## Female mouse pancreatic islets: beta-cell-specific Vps41 knockout versus floxed control (1 to 161 of 1292)

Islets were isolated from female mice lacking Vps41 specifically in beta cells and from floxed littermate-type controls without deletion. VPS41 belongs to the HOPS complex, which tethers late endosomes and autophagosomes to lysosomes for fusion, and it also supports insulin granule biogenesis. Mice with this deletion become hyperglycaemic through insulin insufficiency.

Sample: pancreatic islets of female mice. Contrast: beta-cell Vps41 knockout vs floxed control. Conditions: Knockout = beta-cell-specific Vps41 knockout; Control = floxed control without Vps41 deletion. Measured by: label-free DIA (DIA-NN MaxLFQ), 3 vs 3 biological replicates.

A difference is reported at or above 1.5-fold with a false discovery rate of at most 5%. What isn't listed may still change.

Of 5847 proteins tested, 739 were higher and 553 lower in “Knockout” than in “Control”.

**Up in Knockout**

| Gene | Accession | Protein | Fold | Consistent replicates |
| --- | --- | --- | --- | --- |
| Sqstm1 | Q64337 | Sequestosome-1 | 37-fold | 3/3 |
| Spp1 | P10923 | Osteopontin | 30-fold | 3/3 |
| Nbr1 | P97432 | Next to BRCA1 gene 1 protein | 20-fold | 3/3 |
| Gabarapl2 | P60521 | Gamma-aminobutyric acid receptor-associated protein-like 2 | 18-fold | 3/3 |
| Tax1bp1 | Q3UKC1 | Tax1-binding protein 1 homolog | 16-fold | 3/3 |
| Ccpg1 | Q640L3 | Cell cycle progression protein 1 | 16-fold | 3/3 |
| Calcoco1 | Q8CGU1 | Calcium-binding and coiled-coil domain-containing protein 1 | 11-fold | 3/3 |
| Pdyn | O35852 | Preprodynorphin (Prodynorphin) (Proenkephalin-B) | 10-fold | 3/3 |
| Rb1cc1 | Q9ESK9 | RB1-inducible coiled-coil protein 1 | 8.9-fold | 3/3 |
| Fabp3 | P11404 | Fatty acid-binding protein, heart | 8.4-fold | 3/3 |
| Optn | Q8K3K8 | Optineurin | 8.3-fold | 3/3 |
| Akap11 | E9Q777 | A kinase (PRKA) anchor protein 11 | 7.9-fold | 3/3 |
| Ulk1 | O70405 | Serine/threonine-protein kinase ULK1 | 7.7-fold | 3/3 |
| Col1a2 | Q01149 | Collagen alpha-2(I) chain | 7.4-fold | 3/3 |
| Sdcbp | O08992 | Syntenin-1 | 7.2-fold | 3/3 |
| Lgals3 | P16110 | Galectin-3 | 7.1-fold | 3/3 |
| S100a6 | P14069 | Protein S100-A6 | 7-fold | 3/3 |
| Fmo2 | Q8K2I3 | Dimethylaniline monooxygenase [N-oxide-forming] 2 | 6.9-fold | 3/3 |
| Slc38a7 | Q8BWH0 | Sodium-coupled neutral amino acid transporter 7 | 6.8-fold | 3/3 |
| Plgrkt | Q9D3P8 | Plasminogen receptor (KT) | 6.8-fold | 3/3 |
| Pbxip1 | Q3TVI8 | Pre-B-cell leukemia transcription factor-interacting protein 1 | 6.7-fold | 3/3 |
| P2rx4 | Q9JJX6 | P2X purinoceptor 4 | 6.7-fold | 3/3 |
| Tnip1 | Q9WUU8 | TNFAIP3-interacting protein 1 | 6.6-fold | 3/3 |
| Cygb | Q9CX80 | Cytoglobin | 6.1-fold | 3/3 |
| Lgals8 | Q9JL15 | Galectin-8 | 6.1-fold | 3/3 |
| Abcb6 | Q9DC29 | ATP-binding cassette sub-family B member 6 | 6-fold | 3/3 |
| Aldh3b1 | Q80VQ0 | Aldehyde dehydrogenase family 3 member B1 | 5.7-fold | 3/3 |
| Ldhb | P16125 | L-lactate dehydrogenase B chain | 5.7-fold | 3/3 |
| Gsto1 | O09131 | Glutathione S-transferase omega-1 | 5.7-fold | 3/3 |
| Hap1 | O35668 | Huntingtin-associated protein 1 | 5.6-fold | 3/3 |
| Ahnak2 | E9PYB0 | AHNAK nucleoprotein 2 | 5.4-fold | 3/3 |
| Tmem135 | Q9CYV5 | Transmembrane protein 135 | 5.3-fold | 3/3 |
| Rdh11 | Q9QYF1 | Retinol dehydrogenase 11 | 5.3-fold | 3/3 |
| Vgf | Q0VGU4 | Neurosecretory protein VGF | 5.2-fold | 3/3 |
| Hsd3b7 | Q9EQC1 | 3 beta-hydroxysteroid dehydrogenase type 7 | 5.2-fold | 3/3 |
| Map1lc3a/Map1lc3b | Q91VR7 | Microtubule-associated protein 1 light chain 3 alpha | 5.2-fold | 3/3 |
| Dhrs11 | Q3U0B3 | Dehydrogenase/reductase SDR family member 11 | 5.1-fold | 3/3 |
| B2m | P01887 | Beta-2-microglobulin | 5.1-fold | 3/3 |
| Enpp5 | Q9EQG7 | Ectonucleotide pyrophosphatase/phosphodiesterase family member 5 | 5.1-fold | 3/3 |
| Entpd5 | Q9WUZ9 | Ectonucleoside triphosphate diphosphohydrolase 5 | 5.1-fold | 3/3 |
| Rbp1 | Q00915 | Retinol-binding protein 1 | 5-fold | 3/3 |
| Abca3 | Q8R420 | Phospholipid-transporting ATPase ABCA3 | 5-fold | 3/3 |
| Apoe | P08226 | Apolipoprotein E | 5-fold | 3/3 |
| Ckm/Ckb | P07310 | Creatine kinase M-type | 4.9-fold | 3/3 |
| Trim32 | Q8CH72 | E3 ubiquitin-protein ligase TRIM32 | 4.9-fold | 3/3 |
| Slc6a17 | Q8BJI1 | Sodium-dependent neutral amino acid transporter SLC6A17 | 4.8-fold | 3/3 |
| Rnase4 | Q9JJH1 | Ribonuclease 4 | 4.8-fold | 3/3 |
| Entpd2 | O55026 | Ectonucleoside triphosphate diphosphohydrolase 2 | 4.8-fold | 3/3 |
| Mroh1 | E0CZ22 | Maestro heat-like repeat-containing protein family member 1 | 4.8-fold | 3/3 |
| Prss3 | Q792Z0 | Protease, serine 3 | 4.7-fold | 2/2 |
| Jmy | Q9QXM1 | Junction-mediating and -regulatory protein | 4.7-fold | 3/3 |
| Fbn1 | Q61554 | Fibrillin-1 | 4.7-fold | 3/3 |
| Hsd11b1 | P50172 | 11-beta-hydroxysteroid dehydrogenase 1 | 4.7-fold | 3/3 |
| Ephx2 | P34914 | Bifunctional epoxide hydrolase 2 | 4.6-fold | 3/3 |
| Sgcd | P82347 | Delta-sarcoglycan | 4.6-fold | 3/3 |
| Srxn1 | Q9D975 | Sulfiredoxin-1 | 4.5-fold | 3/3 |
| Myh14 | Q6URW6 | Myosin-14 | 4.5-fold | 3/3 |
| Acox3 | Q9EPL9 | Peroxisomal acyl-coenzyme A oxidase 3 | 4.5-fold | 3/3 |
| Azi2 | Q9QYP6 | 5-azacytidine-induced protein 2 | 4.5-fold | 3/3 |
| Dnajb6 | O54946 | DnaJ homolog subfamily B member 6 | 4.4-fold | 3/3 |
| Mlf2 | Q99KX1 | Myeloid leukemia factor 2 | 4.4-fold | 3/3 |
| Plekhb2 | Q9QZC7 | Pleckstrin homology domain-containing family B member 2 | 4.3-fold | 3/3 |
| Cartpt | P56388 | Cocaine- and amphetamine-regulated transcript protein | 4.3-fold | 3/3 |
| Irs2 | P81122 | Insulin receptor substrate 2 | 4.3-fold | 3/3 |
| Col1a1 | P11087 | Collagen alpha-1(I) chain | 4.3-fold | 3/3 |
| Lpcat4 | Q6NVG1 | Lysophospholipid acyltransferase LPCAT4 | 4.3-fold | 3/3 |
| Col6a3 | A0A087WS16 | Collagen, type VI, alpha 3 | 4.3-fold | 3/3 |
| Fastkd2 | Q922E6 | FAST kinase domain-containing protein 2, mitochondrial | 4.3-fold | 3/3 |
| Cryab | P23927 | Alpha-crystallin B chain | 4.2-fold | 3/3 |
| Stom | P54116 | Stomatin | 4.2-fold | 3/3 |
| Hspb8 | Q9JK92 | Heat shock protein beta-8 | 4.2-fold | 3/3 |
| Col6a2 | Q02788 | Collagen alpha-2(VI) chain | 4.1-fold | 3/3 |
| Ang | P21570 | Angiogenin | 4.1-fold | 3/3 |
| Naalad2 | Q9CZR2 | N-acetylated-alpha-linked acidic dipeptidase 2 | 4.1-fold | 3/3 |
| Pter | Q60866 | N-acetyltaurine hydrolase | 4.1-fold | 3/3 |

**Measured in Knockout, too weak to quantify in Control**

| Symbol | Accession | Name | Replicates detected |
| --- | --- | --- | --- |
| Aass | Q99K67 | Alpha-aminoadipic semialdehyde synthase, mitochondrial | 3/3 |
| Rnf115 | Q9D0C1 | E3 ubiquitin-protein ligase RNF115 | 3/3 |
| Me3 | Q8BMF3 | NADP-dependent malic enzyme, mitochondrial | 3/3 |
| Hpgds | Q9JHF7 | Hematopoietic prostaglandin D synthase | 3/3 |
| S100a1 | P56565 | Protein S100-A1 | 3/3 |
| Aldh1a3 | Q9JHW9 | Retinaldehyde dehydrogenase 3 | 3/3 |
| Hmox1 | P14901 | Heme oxygenase 1 | 3/3 |
| Aspn | Q99MQ4 | Asporin | 3/3 |
| Telo2 | Q9DC40 | Telomere length regulation protein TEL2 homolog | 3/3 |
| Mgp | P19788 | Matrix Gla protein | 3/3 |
| Retreg1 | Q8VE91 | Reticulophagy regulator 1 | 3/3 |

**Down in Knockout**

| Symbol | Accession | Protein | Fold | Consistent replicates |
| --- | --- | --- | --- | --- |
| Fam151a | Q8QZW3 | Protein FAM151A | 12-fold | 3/3 |
| Msln | Q61468 | Mesothelin | 11-fold | 3/3 |
| Slc2a2 | P14246 | Solute carrier family 2, facilitated glucose transporter member 2 | 9.5-fold | 3/3 |
| Vsnl1 | P62761 | Visinin-like protein 1 | 7.8-fold | 3/3 |
| Nell1 | Q2VWQ2 | Protein kinase C-binding protein NELL1 | 6.3-fold | 3/3 |
| Negr1 | Q80Z24 | Neuronal growth regulator 1 | 5.7-fold | 2/2 |
| Iap | P03975 | IgE-binding protein | 5.4-fold | 2/2 |
| Ca15 | Q99N23 | Carbonic anhydrase 15 | 5.3-fold | 3/3 |
| Cryl1 | Q99KP3 | Lambda-crystallin homolog | 5.2-fold | 3/3 |
| Lgals12 | Q91VD1 | Galectin-12 | 5-fold | 3/3 |
| Cpm | Q80V42 | Carboxypeptidase M | 4.9-fold | 2/2 |
| Mpped2 | Q9CZJ0 | Metallophosphoesterase MPPED2 | 4.5-fold | 3/3 |
| Nectin3 | Q9JLB9 | Nectin-3 | 4.4-fold | 2/2 |
| Rflna | Q7TS73 | Refilin-A | 4.2-fold | 3/3 |
| Pdxp | P60487 | Chronophin | 4.1-fold | 3/3 |
| Ddx31 | Q6NZQ2 | ATP-dependent DNA helicase DDX31 | 4-fold | 2/2 |
| St3gal1 | P54751 | CMP-N-acetylneuraminate-beta-galactosamide-alpha-2,3-sialyltransferase 1 | 4-fold | 3/3 |
| Mbd3 | Q9Z2D8 | Methyl-CpG-binding domain protein 3 | 4-fold | 3/3 |
| Galnt18 | Q8K1B9 | Polypeptide N-acetylgalactosaminyltransferase 18 | 3.9-fold | 3/3 |
| Sort1 | Q6PHU5 | Sortilin | 3.8-fold | 3/3 |
| Fkbp1b | Q9Z2I2 | Peptidyl-prolyl cis-trans isomerase FKBP1B | 3.7-fold | 3/3 |
| Sv2b | Q8BG39 | Synaptic vesicle glycoprotein 2B | 3.7-fold | 2/2 |
| Glp1r | O35659 | Glucagon-like peptide 1 receptor | 3.5-fold | 3/3 |
| Sult1d1 | Q3UZZ6 | Sulfotransferase 1 family member D1 | 3.5-fold | 3/3 |
| B3galt5 | Q9JI67 | Beta-1,3-galactosyltransferase 5 | 3.5-fold | 3/3 |
| Dach1 | Q9QYB2 | Dachshund homolog 1 | 3.5-fold | 3/3 |
| Slc30a8 | Q8BGG0 | Proton-coupled zinc antiporter SLC30A8 | 3.5-fold | 3/3 |
| Nkx2-2 | P42586 | Homeobox protein Nkx-2.2 | 3.4-fold | 3/3 |
| Nav2 | V9GXT3 | Neuron navigator 2 | 3.3-fold | 3/3 |
| Taf8 | Q9EQH4 | Transcription initiation factor TFIID subunit 8 | 3.3-fold | 3/3 |
| Gas2 | P11862 | Growth arrest-specific protein 2 | 3.3-fold | 3/3 |
| Jmjd6 | Q9ERI5 | Bifunctional arginine demethylase and lysyl-hydroxylase JMJD6 | 3.3-fold | 3/3 |
| Insrr | Q9WTL4 | Insulin receptor-related protein | 3.2-fold | 3/3 |
| Baiap3 | Q80TT2 | BAI1-associated protein 3 | 3.2-fold | 3/3 |
| Maob | Q8BW75 | Amine oxidase [flavin-containing] B | 3.2-fold | 3/3 |
| Itpkb | B2RXC2 | Kinase | 3.2-fold | 3/3 |
| Gpsm1 | Q6IR34 | G-protein-signaling modulator 1 | 3.1-fold | 3/3 |
| Insm1 | Q63ZV0 | Insulinoma-associated protein 1 | 3.1-fold | 3/3 |
| Gpr158 | Q8C419 | Metabotropic glycine receptor | 3.1-fold | 3/3 |
| Pdx1 | P52946 | Pancreas/duodenum homeobox protein 1 | 3.1-fold | 3/3 |
| D630039A03Rik | Q8K0M7 | RIKEN cDNA D630039A03 gene | 3.1-fold | 2/2 |
| Mlxipl | Q99MZ3 | Carbohydrate-responsive element-binding protein | 3.1-fold | 3/3 |
| Tmem163 | Q8C996 | Transmembrane protein 163 | 3.1-fold | 3/3 |
| Magi1 | Q6RHR9 | Membrane-associated guanylate kinase, WW and PDZ domain-containing protein 1 | 3.1-fold | 3/3 |
| Mapk8ip3 | Q9ESN9 | C-Jun-amino-terminal kinase-interacting protein 3 | 3-fold | 3/3 |
| Nme4 | Q9WV84 | Nucleoside diphosphate kinase, mitochondrial | 3-fold | 2/2 |
| Trim27 | Q62158 | Zinc finger protein RFP | 3-fold | 2/2 |
| Slc4a7 | Q8BTY2 | Sodium bicarbonate cotransporter 3 | 3-fold | 3/3 |
| C2cd4c | Q5HZI2 | C2 calcium-dependent domain-containing protein 4C | 3-fold | 3/3 |
| Grk5 | Q8VEB1 | G protein-coupled receptor kinase 5 | 3-fold | 3/3 |
| Sap30 | O88574 | Histone deacetylase complex subunit SAP30 | 3-fold | 3/3 |
| Zc3h4 | Q6ZPZ3 | Zinc finger CCCH domain-containing protein 4 | 2.9-fold | 3/3 |
| Cutc | Q9D8X1 | Copper homeostasis protein cutC homolog | 2.9-fold | 3/3 |
| Chchd5 | Q9CQP3 | Coiled-coil-helix-coiled-coil-helix domain-containing protein 5 | 2.9-fold | 3/3 |
| Rpia | P47968 | Ribose-5-phosphate isomerase | 2.9-fold | 3/3 |
| Tbc1d22b | Q80VE5 | TBC1 domain family, member 22B | 2.9-fold | 3/3 |
| Tmem215 | A7E1Z1 | Transmembrane protein 215 | 2.8-fold | 3/3 |
| Pclo | Q9QYX7 | Protein piccolo | 2.8-fold | 3/3 |
| Znf787 | Q8BIF9 | Zinc finger protein 787 | 2.8-fold | 3/3 |
| Prss53 | Q571E5 | Serine protease 53 | 2.8-fold | 3/3 |
| Sytl4 | Q9R0Q1 | Synaptotagmin-like protein 4 | 2.7-fold | 3/3 |
| Rcor1 | Q8CFE3 | REST corepressor 1 | 2.7-fold | 3/3 |
| Znf24 | Q91VN1 | Zinc finger protein 24 | 2.7-fold | 3/3 |
| Pyroxd2 | Q3U4I7 | Pyridine nucleotide-disulfide oxidoreductase domain-containing protein 2 | 2.7-fold | 2/2 |
| Nkx6-1 | Q99MA9 | Homeobox protein Nkx-6.1 | 2.7-fold | 3/3 |
| Ctnna2 | Q61301 | Catenin alpha-2 | 2.7-fold | 3/3 |
| Npnt | Q91V88 | Nephronectin | 2.7-fold | 3/3 |
| Ppp1r1a | Q9ERT9 | Protein phosphatase 1 regulatory subunit 1A | 2.7-fold | 3/3 |
| Pitpnm3 | Q3UHE1 | Membrane-associated phosphatidylinositol transfer protein 3 | 2.7-fold | 3/3 |
| Fbxo38 | Q8BMI0 | F-box only protein 38 | 2.7-fold | 3/3 |
| Agt | P11859 | Angiotensinogen | 2.6-fold | 3/3 |
| Triap1 | Q9D8Z2 | TP53-regulated inhibitor of apoptosis 1 | 2.6-fold | 3/3 |
| Usf1 | Q61069 | Upstream stimulatory factor 1 | 2.6-fold | 2/2 |
| Pard3 | Q99NH2 | Partitioning defective 3 homolog | 2.6-fold | 3/3 |
| Zfx | P17012 | Zinc finger X-chromosomal protein | 2.6-fold | 3/3 |

Many of the largest increases are in cargo receptors and core machinery of selective autophagy: sequestosome-1, NBR1, TAX1BP1, CALCOCO1, optineurin, CCPG1, GABARAPL2, FIP200 (Rb1cc1) and ULK1. This pattern suggests that autophagosomes build up when they cannot fuse with lysosomes. Beta-cell identity and function proteins decrease, including GLUT2 (Slc2a2), GLP-1 receptor, NKX2-2 and the granule zinc transporter ZnT8 (Slc30a8); because these are whole islets, shifts in cell composition and stromal proteins such as collagen and osteopontin may also contribute.